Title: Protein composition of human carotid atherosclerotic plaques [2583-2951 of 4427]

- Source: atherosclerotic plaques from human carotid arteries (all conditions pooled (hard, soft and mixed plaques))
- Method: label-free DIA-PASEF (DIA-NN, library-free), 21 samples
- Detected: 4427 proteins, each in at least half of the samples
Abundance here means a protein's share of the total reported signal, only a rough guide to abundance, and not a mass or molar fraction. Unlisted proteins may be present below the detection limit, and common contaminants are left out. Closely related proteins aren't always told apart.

- UPF1 — 31 ppm
- MMRN1 — 31 ppm
- DCPS — 31 ppm
- FILIP1L — 31 ppm
- NUP214 — 31 ppm, seen in 20 of 21
- TPR — 31 ppm
- GGA1 — 31 ppm
- ARHGEF1 — 31 ppm
- STRN3 — 31 ppm
- CDC42BPB — 31 ppm
- RAD50 — 31 ppm
- SLC27A4 — 31 ppm
- SAR1B — 31 ppm
- IGHV1-18 — 31 ppm
- RANGAP1 — 31 ppm
- DNAJC11 — 31 ppm
- VAT1L — 31 ppm
- LCP2 — 31 ppm
- LSM8 — 31 ppm
- SEC61G — 31 ppm, seen in 20 of 21
- TRADD — 31 ppm
- MASP2 — 31 ppm
- TRAPPC1 — 31 ppm, seen in 20 of 21
- LIMA1 — 31 ppm
- RAB3GAP2 — 31 ppm
- FKBP7 — 31 ppm
- PIK3C3 — 31 ppm
- LAMTOR5 — 31 ppm, seen in 20 of 21
- THBS4 — 31 ppm
- ACAT2 — 31 ppm
- CRELD1 — 31 ppm
- HSPB7 — 31 ppm
- SULT1A3/SULT1A4 — 31 ppm, seen in 19 of 21
- NDUFA6 — 31 ppm
- SUPT16H — 31 ppm
- PSME4 — 31 ppm, seen in 15 of 21
- NDUFB4 — 31 ppm
- ECI1 — 31 ppm
- NEDD4 — 31 ppm
- GUCY1B1 — 31 ppm
- RNF123 — 30 ppm
- UBAC1 — 30 ppm
- EWSR1 — 30 ppm
- SCUBE3 — 30 ppm
- HIP1 — 30 ppm
- SMAP2 — 30 ppm
- TM9SF4 — 30 ppm
- UCHL5 — 30 ppm
- NUP62 — 30 ppm
- TRIP10 — 30 ppm
- CDH5 — 30 ppm, seen in 20 of 21
- GNPDA2 — 30 ppm
- EXT1 — 30 ppm
- RIGI — 30 ppm
- PPID — 30 ppm
- PTPRG — 30 ppm
- SHTN1 — 30 ppm
- FASN — 30 ppm
- CYTL1 — 30 ppm
- APOO — 30 ppm
- BUB3 — 30 ppm
- DCTN4 — 30 ppm
- SYNJ2BP — 30 ppm
- CLINT1 — 30 ppm
- PKLR — 30 ppm, seen in 19 of 21
- CPSF1 — 30 ppm, seen in 20 of 21
- ABR — 30 ppm
- TM9SF3 — 30 ppm
- IDH3B — 30 ppm
- SMU1 — 30 ppm
- YIF1A — 30 ppm
- BLOC1S2 — 30 ppm
- VPS11 — 30 ppm
- HSPA13 — 30 ppm
- ALDH3B1 — 30 ppm
- HTT — 30 ppm
- CCDC124 — 30 ppm
- STMN1 — 30 ppm
- TMEM30A — 30 ppm
- PAM — 30 ppm, seen in 20 of 21
- TMEM63A — 30 ppm
- RALB — 30 ppm
- ACSF2 — 30 ppm
- CUL5 — 30 ppm
- SYNE3 — 30 ppm
- ST3GAL6 — 29 ppm, seen in 20 of 21
- SSRP1 — 29 ppm
- STAT5A/STAT5B — 29 ppm
- PAPSS1 — 29 ppm
- GMPR2 — 29 ppm
- MAN2C1 — 29 ppm
- BCL2L13 — 29 ppm
- ALDH4A1 — 29 ppm
- CD2AP — 29 ppm
- RAB22A — 29 ppm
- NDRG3 — 29 ppm
- SFTPB — 29 ppm, seen in 20 of 21
- SKIC3 — 29 ppm
- TUBB8 — 29 ppm
- DNAJC7 — 29 ppm
- TOMM20 — 29 ppm
- CERT1 — 29 ppm
- MARCO — 29 ppm
- CNDP1 — 29 ppm
- TSPAN9 — 29 ppm, seen in 17 of 21
- ECPAS — 29 ppm
- DUSP22 — 29 ppm, seen in 17 of 21
- TOP1 — 29 ppm
- MTPN — 29 ppm
- PPM1B — 29 ppm
- GRPEL1 — 29 ppm
- ATP13A1 — 29 ppm
- GNG2 — 29 ppm
- GOLGA7 — 29 ppm
- SSC5D — 29 ppm
- ISOC1 — 29 ppm
- G3BP2 — 29 ppm, seen in 20 of 21
- B3GNT7 — 29 ppm, seen in 18 of 21
- CXCL10 — 29 ppm
- ZNF185 — 29 ppm, seen in 20 of 21
- IFI35 — 29 ppm
- NEO1 — 29 ppm, seen in 15 of 21
- DENND4C — 29 ppm
- IFIT5 — 29 ppm
- SIDT2 — 29 ppm
- ABCF2 — 29 ppm, seen in 19 of 21
- PADI4 — 29 ppm, seen in 12 of 21
- LPL — 29 ppm
- BORCS5 — 29 ppm, seen in 20 of 21
- PTP4A1 — 29 ppm
- RPA3 — 29 ppm
- AGPS — 28 ppm
- CCDC168 — 28 ppm, seen in 14 of 21
- PPP2R5E — 28 ppm, seen in 20 of 21
- ELP1 — 28 ppm, seen in 19 of 21
- PDCD5 — 28 ppm
- SRRT — 28 ppm, seen in 20 of 21
- AFG2B — 28 ppm
- UBAP2L — 28 ppm
- PHLDB1 — 28 ppm, seen in 20 of 21
- PSME3 — 28 ppm
- PIK3R4 — 28 ppm
- DOCK11 — 28 ppm
- FN3KRP — 28 ppm, seen in 20 of 21
- UAP1 — 28 ppm, seen in 20 of 21
- TRIP11 — 28 ppm, seen in 17 of 21
- RCC2 — 28 ppm
- OAS3 — 28 ppm
- MANBA — 28 ppm, seen in 18 of 21
- BROX — 28 ppm
- RILPL1 — 28 ppm
- RPS6KA3 — 28 ppm
- FCHO2 — 28 ppm
- HCK — 28 ppm
- ADAM15 — 28 ppm
- PIGS — 28 ppm
- ARPIN — 28 ppm
- SRRM1 — 28 ppm
- CLCN7 — 28 ppm
- SEC62 — 28 ppm
- SLK — 28 ppm
- MMP23B — 28 ppm, seen in 19 of 21
- PARP12 — 28 ppm
- ENPP4 — 28 ppm
- TMX1 — 28 ppm
- MAN2A1 — 28 ppm
- NAA10 — 28 ppm
- UCHL3 — 28 ppm, seen in 20 of 21
- LMF2 — 28 ppm
- NUP205 — 28 ppm
- DDX42 — 28 ppm, seen in 20 of 21
- TRIM21 — 28 ppm, seen in 20 of 21
- TIA1/TIAL1 — 28 ppm, seen in 20 of 21
- ACY1 — 28 ppm, seen in 20 of 21
- COX7A2L — 28 ppm, seen in 17 of 21
- PCDH7 — 28 ppm
- IPO4 — 28 ppm, seen in 20 of 21
- COX20 — 28 ppm, seen in 20 of 21
- PIN1 — 28 ppm
- PNPLA6 — 28 ppm
- NEK9 — 28 ppm
- MMP1 — 28 ppm, seen in 17 of 21
- WDR44 — 28 ppm
- EPS15L1 — 28 ppm
- EIF3D — 28 ppm
- NUDT16 — 28 ppm
- NT5C — 27 ppm
- NFKB1 — 27 ppm
- NDUFS6 — 27 ppm, seen in 19 of 21
- NMI — 27 ppm, seen in 20 of 21
- ELN — 27 ppm
- PXN — 27 ppm
- SMPD1 — 27 ppm
- EHBP1L1 — 27 ppm
- MAN2A2 — 27 ppm
- SDSL — 27 ppm
- HBZ — 27 ppm, seen in 13 of 21
- ARF5 — 27 ppm
- VPS16 — 27 ppm
- MTREX — 27 ppm
- PHF5A — 27 ppm, seen in 14 of 21
- MAP2 — 27 ppm
- CARHSP1 — 27 ppm
- FKBP3 — 27 ppm
- SLC39A14 — 27 ppm
- SAFB2/SAFB — 27 ppm
- SMARCA5/SMARCA1 — 27 ppm
- LXN — 27 ppm
- WAS — 27 ppm
- PPCS — 27 ppm
- EIF2A — 27 ppm
- PEBP4 — 27 ppm, seen in 18 of 21
- FAF2 — 27 ppm
- PTPRJ — 27 ppm
- C1orf198 — 27 ppm
- DRG2 — 27 ppm
- PSMB9 — 27 ppm
- GLTP — 27 ppm, seen in 16 of 21
- EMG1 — 27 ppm, seen in 16 of 21
- ATXN2L — 27 ppm
- MSH2 — 27 ppm
- SIGMAR1 — 27 ppm, seen in 20 of 21
- GLA — 27 ppm
- RETSAT — 27 ppm, seen in 20 of 21
- ERH — 27 ppm
- STK4 — 27 ppm
- PCDHGA10 — 27 ppm, seen in 17 of 21
- TANGO2 — 27 ppm, seen in 17 of 21
- SF3B6 — 27 ppm
- EXOC3 — 27 ppm
- VPS13A — 27 ppm
- SLC1A5 — 27 ppm
- PARP4 — 27 ppm, seen in 20 of 21
- CLASP2 — 27 ppm
- PFDN4 — 27 ppm
- CLIP1 — 27 ppm
- AGO2 — 27 ppm
- DERA — 27 ppm
- SQSTM1 — 27 ppm
- DOCK10 — 27 ppm, seen in 20 of 21
- GGCX — 27 ppm, seen in 17 of 21
- PHYKPL — 27 ppm, seen in 20 of 21
- SP100/SP140L — 27 ppm
- EIF4G3 — 26 ppm
- PPP1R21 — 26 ppm
- MAGED2 — 26 ppm
- IL16 — 26 ppm, seen in 20 of 21
- HACD3 — 26 ppm
- RAB4A — 26 ppm
- MAT2B — 26 ppm
- CMTM3 — 26 ppm, seen in 19 of 21
- FHIP2A — 26 ppm
- PALM2AKAP2 — 26 ppm
- CSTF3 — 26 ppm
- TAP1 — 26 ppm
- PNPT1 — 26 ppm, seen in 20 of 21
- EIPR1 — 26 ppm, seen in 19 of 21
- MTA2 — 26 ppm, seen in 20 of 21
- VPS26C — 26 ppm
- MFNG — 26 ppm, seen in 20 of 21
- RAB13 — 26 ppm
- AFG3L2 — 26 ppm, seen in 20 of 21
- LSM6 — 26 ppm
- VPS53 — 26 ppm
- SEPTIN6 — 26 ppm
- GNAI1 — 26 ppm
- ASMTL — 26 ppm
- CHMP6 — 26 ppm
- RRAS2 — 26 ppm, seen in 20 of 21
- GAPVD1 — 26 ppm
- ARHGAP45 — 26 ppm
- APOL2 — 26 ppm, seen in 19 of 21
- TMBIM1 — 26 ppm, seen in 17 of 21
- MXRA7 — 26 ppm
- ALDH16A1 — 26 ppm
- ITGBL1 — 26 ppm, seen in 20 of 21
- NME2 — 26 ppm
- PLEK — 26 ppm
- DOCK1 — 26 ppm
- RBM14 — 26 ppm
- COLEC10 — 26 ppm
- HSDL1 — 26 ppm
- PAPLN — 26 ppm, seen in 15 of 21
- NLRX1 — 26 ppm
- EXT2 — 26 ppm
- PPP4R1 — 26 ppm
- FMR1 — 26 ppm, seen in 19 of 21
- ALDH18A1 — 26 ppm
- ASL — 26 ppm
- COPS7A — 26 ppm
- GNPTG — 26 ppm, seen in 20 of 21
- RIPOR1 — 26 ppm
- TBC1D9B — 26 ppm
- SF3A1 — 26 ppm
- ARR3 — 26 ppm, seen in 16 of 21
- AMDHD2 — 26 ppm
- DYNLL1 — 26 ppm
- EIF5B — 26 ppm
- GAK — 26 ppm, seen in 20 of 21
- PM20D2 — 26 ppm, seen in 18 of 21
- TMEM65 — 26 ppm, seen in 16 of 21
- NAA50 — 26 ppm
- WFS1 — 26 ppm, seen in 20 of 21
- NRAS — 26 ppm, seen in 20 of 21
- PEX11B — 26 ppm
- ROCK1 — 26 ppm
- STAT2 — 26 ppm, seen in 20 of 21
- TLR2 — 26 ppm
- C1QTNF7 — 26 ppm
- KRTCAP2 — 25 ppm
- SEC63 — 25 ppm, seen in 20 of 21
- VWA1 — 25 ppm, seen in 20 of 21
- TSNAX — 25 ppm
- SYAP1 — 25 ppm, seen in 20 of 21
- CDC42EP4 — 25 ppm, seen in 19 of 21
- ARHGEF7 — 25 ppm
- DNAH7 — 25 ppm, seen in 12 of 21
- FECH — 25 ppm
- CD276 — 25 ppm
- LRRFIP2 — 25 ppm
- GULP1 — 25 ppm
- CAV2 — 25 ppm, seen in 20 of 21
- HMBS — 25 ppm
- DCTN6 — 25 ppm, seen in 13 of 21
- WDR37 — 25 ppm
- DGKA — 25 ppm
- TSFM — 25 ppm, seen in 20 of 21
- TMEM126A — 25 ppm
- NAGLU — 25 ppm
- GNL1 — 25 ppm
- MAP7D1 — 25 ppm
- IL1RN — 25 ppm, seen in 18 of 21
- SEC24B — 25 ppm, seen in 20 of 21
- MYD88 — 25 ppm
- VTI1B — 25 ppm
- MAP3K20 — 25 ppm
- EPS8L2 — 25 ppm
- TMEM263 — 25 ppm
- PPP3CB/PPP3CA — 25 ppm
- ELMO1 — 25 ppm
- SFXN1 — 25 ppm
- PPP1R13L — 25 ppm
- LYPLAL1 — 25 ppm, seen in 20 of 21
- SAMD9 — 25 ppm, seen in 20 of 21
- RPA2 — 25 ppm
- HTRA2 — 25 ppm
- ACADS — 25 ppm
- CYP20A1 — 25 ppm
- SPECC1 — 25 ppm
- TUBG1 — 25 ppm
- POLR2B — 25 ppm
- NDUFA4L2 — 25 ppm
- PCNP — 25 ppm
- GALNT1 — 25 ppm, seen in 15 of 21
- LPXN — 25 ppm, seen in 20 of 21
- BAG6 — 25 ppm
- PDXDC1 — 25 ppm
- TAOK3 — 25 ppm
- CASQ2 — 25 ppm, seen in 15 of 21
- NDUFA10 — 25 ppm
- PON2 — 25 ppm, seen in 20 of 21
- NBAS — 25 ppm, seen in 20 of 21
- ATP2B1 — 25 ppm
- ICAM3 — 25 ppm, seen in 18 of 21
- GATD1 — 25 ppm, seen in 17 of 21
- ITGA10 — 25 ppm, seen in 20 of 21
- PLPP1 — 25 ppm
- MRPS27 — 25 ppm
- GIT2 — 25 ppm